## Psma3 – Proteasome subunit alpha type-3 in Rattus norvegicus

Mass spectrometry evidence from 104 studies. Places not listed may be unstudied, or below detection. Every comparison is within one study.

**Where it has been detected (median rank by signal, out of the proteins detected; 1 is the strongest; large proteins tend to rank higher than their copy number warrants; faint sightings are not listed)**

spermatids  no. 120 of 4200 (1 study)
spermatocytes  no. 120 of 4300 (1 study)
oligodendrocyte precursor cells  no. 140 of 3400 (1 study)
PC12 cells  no. 230 of 3600 (3 studies, 220 to 490)
Sertoli cells  no. 280 of 4400 (1 study)
heart primordium  no. 370 of 7200 (1 study)
INS-1 832/13 cells  no. 270 of 3200 (1 study)
primitive heart tube  no. 400 of 7100 (1 study)
cultured neuronal cells  no. 420 of 6300 (1 study)
thymus  no. 340 of 3800 (1 study)
INS-1E cells  no. 490 of 6300 (2 studies, 370 to 620)
NR8383 cells  no. 380 of 3700 (2 studies)
lung  no. 510 of 5100 (3 studies, 410 to 520)
testis  no. 400 of 3000 (4 studies, 240 to 490)
prostate  no. 490 of 3900 (1 study)
spinal cord  no. 600 of 5500 (4 studies, 560 to 1800)
left atrium  no. 610 of 5600 (1 study)
cerebral cortex  no. 520 of 3900 (1 study)
saliva  no. 160 of 360 (1 study)
bone marrow mesenchymal stromal cells  no. 740 of 7300 (1 study)
bronchoalveolar lavage fluid  no. 290 of 1100 (1 study)
right atrium  no. 690 of 5700 (1 study)
skeletal muscle  no. 470 of 2600 (2 studies, 390 to 540)
C6 cells  no. 350 of 1300 (1 study)
left ventricle  no. 720 of 5400 (1 study)
NR8383 macrophages  no. 370 of 1300 (1 study)
spleen  no. 530 of 2600 (1 study)
right ventricle  no. 580 of 3200 (2 studies, 450 to 700)
nucleus accumbens  no. 810 of 5900 (2 studies, 780 to 840)
cardiomyocytes  no. 630 of 3500 (4 studies, 480 to 960)
frontal cortex  no. 820 of 5800 (2 studies, 370 to 1300)
RCS cells  no. 650 of 3400 (1 study)
astrocytes  no. 680 of 3700 (1 study)
glomerulus  no. 880 of 6200 (1 study)
R28 cells  no. 740 of 4200 (1 study)
lateral septum  no. 710 of 3800 (1 study)
cardiomyocyte-neuron co-culture  no. 580 of 2500 (1 study)
hippocampus  no. 850 of 4800 (7 studies, 620 to 1200)
heart left ventricle  no. 720 of 3400 (3 studies, 470 to 870)
liver  no. 730 of 3300 (12 studies, middle half 660 to 800)
INS-1 cells  no. 900 of 5000 (1 study)
kidney tubules  no. 980 of 5900 (1 study)
kidney  no. 840 of 4000 (6 studies, 530 to 980)
trigeminal ganglion  no. 1000 of 4800 (1 study)
medial amygdala  no. 980 of 4500 (1 study)
medial prefrontal cortex  no. 980 of 4500 (1 study)
brain  no. 810 of 3000 (8 studies, middle half 660 to 860)
heart ventricle  no. 720 of 2100 (1 study)
ovary  no. 780 of 2400 (1 study)
cortical neurons  no. 930 of 3300 (2 studies, 300 to 1600)
visual cortex  no. 720 of 1900 (1 study)
cochlea  no. 740 of 2000 (1 study)
primary hepatocytes  no. 760 of 2200 (1 study)
submandibular gland  no. 1100 of 4700 (1 study)
ependymal cells  no. 570 of 1100 (1 study)
neocortex  no. 990 of 3300 (1 study)
retina  no. 460 of 690 (1 study)
atrial cardiomyocytes  no. 1200 of 4400 (1 study)
heart  no. 840 of 2100 (12 studies, middle half 710 to 1100)
cardiac fibroblasts  no. 1000 of 2800 (1 study)
muscle  no. 780 of 1400 (1 study)
neurointermediate lobe of pituitary  no. 1800 of 7000 (1 study)
spinal dorsal horn  no. 890 of 1700 (1 study)
cerebellum molecular layer  no. 1700 of 5100 (1 study)
colon  no. 1100 of 1800 (1 study)
cerebellar white matter  no. 2600 of 4900 (1 study)

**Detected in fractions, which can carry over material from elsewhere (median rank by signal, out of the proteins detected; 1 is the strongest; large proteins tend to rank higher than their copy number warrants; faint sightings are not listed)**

brain, synaptic vesicles  no. 110 of 3200 (1 study)
neonatal ventricular myocytes, culture medium  no. 100 of 620 (1 study)
INS-1E cells, cytoplasm  no. 380 of 6800 (1 study)
liver, microsomes  no. 370 of 5400 (1 study)
cultured neuronal cells, culture medium  no. 330 of 2900 (1 study)
PC12 cells, culture medium  no. 260 of 1600 (2 studies, 230 to 290)
prefrontal cortex, synaptosol  no. 230 of 850 (1 study)
L6 myoblasts, membranes  no. 710 of 6200 (1 study)
right ventricle, mitochondria  no. 730 of 2500 (1 study)
hippocampus, synaptoneurosomes  no. 1100 of 3800 (1 study)
frontal cortex, synaptosomes  no. 1500 of 6700 (1 study)
INS-1E cells, membranes  no. 2300 of 9300 (1 study)

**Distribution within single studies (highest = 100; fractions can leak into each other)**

testis 100, liver 58, brain 54, kidney 49
fractions of INS-1E cells: cytoplasm 100, whole 39, membranes 7, nucleus 3

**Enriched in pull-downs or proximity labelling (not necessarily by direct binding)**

RFP-Trap pull-downs from neonatal rat ventricular myocytes | PDE2A2-mCherry pull-down vs mCherry alone | quantified only in PDE2A2 bait (n=3)
RFP-Trap pull-downs from neonatal rat ventricular myocytes | PDE3A1-mCherry pull-down vs mCherry alone | quantified only in PDE3A1 bait (n=3)
RFP-Trap pull-downs from neonatal rat ventricular myocytes | PDE3A2-mCherry pull-down vs mCherry alone | quantified only in PDE3A2 bait (n=3)

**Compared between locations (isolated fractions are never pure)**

Rattus norvegicus INS-1E cells | cytoplasm vs total lysate | 1.8× higher (n=3)
Rattus norvegicus INS-1E cells | membrane fraction vs total lysate | 6.7× lower (n=3)
Rattus norvegicus INS-1E cells | nucleus vs total lysate | 14× lower (n=3)
Rattus norvegicus | skeletal muscle vs liver, both fresh frozen | 1.8× lower (n=4)
Rattus norvegicus | testis vs kidney | 1.7× higher (n=4)

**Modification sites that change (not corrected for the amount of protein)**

S250 phosphorylation (P18422): differentiated rat L6 myotubes | TPA vs untreated | 2× lower (n=3)